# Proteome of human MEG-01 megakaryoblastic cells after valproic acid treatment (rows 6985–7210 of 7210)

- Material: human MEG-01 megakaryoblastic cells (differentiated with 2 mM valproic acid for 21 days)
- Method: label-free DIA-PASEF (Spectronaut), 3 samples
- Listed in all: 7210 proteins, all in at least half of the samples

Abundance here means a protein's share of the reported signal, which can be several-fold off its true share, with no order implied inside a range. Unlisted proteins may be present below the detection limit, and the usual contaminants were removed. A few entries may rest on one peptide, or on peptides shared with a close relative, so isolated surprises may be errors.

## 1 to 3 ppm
- ABHD13
- ADSS1
- AGTRAP
- ANKRD40
- ASB9
- ATF7
- ATP23
- ATP7A
- BLOC1S6
- C15orf39
- C16orf86
- C6orf136
- CABIN1
- CARD6
- CCNL2
- CCP110
- CCSER2
- CD320
- CDH1
- CDR2
- CES3
- CHD6
- CIC
- CLEC4A
- CLGN
- CLNK
- COMMD2
- COX16
- CREBBP
- CREM
- CROCC
- CRYBG3
- CTNNA2
- CXXC1
- DCAF16
- DGKH
- DNAAF2
- DPP8
- ELF4
- EPB41L1
- ERICH3
- ESRRA
- F7
- FAHD2B
- FAM117B
- FANCB
- FARP2
- FBXO46
- FCSK
- FOXO1
- FRAS1
- GAP43
- GARRE1
- GGT7
- GINS3
- GTF3C6
- HID1
- HMGN2
- HPGDS
- IFT20
- IGHV2-5
- IGHV3-23
- IGHV3-53
- IGKV1D-13/IGKV1-13
- IGLV3-27
- IGLV6-57
- IL6ST
- INO80B
- ITGB5
- ITPR3
- KCNAB1
- KDM4A
- KDM4B
- LPXN
- MACC1
- MAGED1
- MAP3K1
- MARK4
- MELTF
- MFAP3
- MGAT4C
- Mgu
- MLX
- NAA38
- NDUFA1
- NFXL1
- NOTCH3
- NRDE2
- OAS2
- OSBP2
- PAQR3
- PCGF5
- PCNX3
- PDE4A
- PLD2
- PMS1
- PNPLA4
- PRMT6
- PRXL2C
- PTPN13
- PXMP2
- QSOX1
- RAB44
- RAI1
- RASGRP3
- RBM20
- RECK
- RIN3
- RLF
- RMDN2
- RNF141
- RNF34
- RPP25L
- RPUSD4
- RTTN
- RYR3
- SCMH1
- SDK2
- SEC22A
- SENP6
- SESN1
- SHBG
- SLC25A39
- SLC25A40
- SLC35B1
- SMG5
- SMIM11
- SNX18
- SNX8
- SPATA20
- SPINT1
- SRD5A3
- SSNA1
- SSX1
- SYNRG
- TAF1C
- TAF7
- TBC1D25
- TBL1X
- TEPSIN
- TERF1
- TFPI
- TMC6
- TMEM147
- TMEM63C
- TOPBP1
- TPCN1
- TRIM10
- TRIM36
- TSEN54
- TSPAN33
- TUBGCP5
- TXNDC16
- UBN1
- USP31
- USP40
- VASH1
- WHR1
- WIPF2
- YJU2B
- ZBTB48
- ZBTB7A
- ZMAT3
- ZNF646
- ZNF654
- ZNF672

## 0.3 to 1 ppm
- ADIPOR1
- AFTPH
- APEX2
- ATG2A
- BCORL1
- CDCA2
- CHN1
- CRIM1
- E2F3
- EGFL7
- FRY
- H3-3A
- H3C15
- HMGA2
- HMX3
- KAT5
- KIF20A
- KIF3C
- KIF5A
- LRP2
- MACROD2
- MAML1
- MED12L
- MED31
- MICOS10
- NCF2
- NOS1AP
- PCSK1N
- PEX10
- PHF2
- PLXNC1
- PMF1
- RBL2
- RFXAP
- RNF10
- SLX4IP
- SMIM13
- SPINDOC
- STK11
- STXBP4
- TCF3
- TEX30
- THAP4
- TMLHE
- TMUB1
- TRO
- TSPAN4
- TTC33
- TTC9
- ZBTB17
- ZC3H8
- ZDHHC9
- ZFAND5
- ZMYND11
- ZNF135/ZNF180
- ZNF217
- ZNF770
- ZNF773
- ZSCAN5A

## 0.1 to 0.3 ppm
- BATF3